# SPEG SPEG complex locus, Equus caballus

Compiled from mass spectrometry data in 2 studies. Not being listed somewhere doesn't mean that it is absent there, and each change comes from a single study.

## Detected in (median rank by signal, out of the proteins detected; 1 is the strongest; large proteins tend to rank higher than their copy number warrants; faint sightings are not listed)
  left ventricle	no. 1200 of 4500 (1 study)
  right ventricle	no. 1300 of 4600 (1 study)
  right atrium	no. 1300 of 4800 (1 study)
  left atrium	no. 1300 of 3500 (2 studies, 1200 to 1400)